# At1g03740, Protein kinase superfamily protein, Arabidopsis thaliana

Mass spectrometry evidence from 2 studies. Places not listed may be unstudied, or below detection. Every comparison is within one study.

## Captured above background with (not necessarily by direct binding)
• streptavidin pull-downs from roots of Arabidopsis thaliana seedlings fed biotin; CASP1-TurboID vs cytosolic TurboID: quantified only in CASP1-TurboID (n=3)
• miniTurbo proximity-labelling pull-downs from Arabidopsis thaliana seedlings; NRL5-miniTurbo pull-down vs promoter-only YFP-miniTurbo, both on control plates: 7.4× (n=6)
• miniTurbo proximity-labelling pull-downs from Arabidopsis thaliana seedlings; NRL5 P335L-miniTurbo pull-down vs promoter-only YFP-miniTurbo, both on control plates: 6.7× (n=6)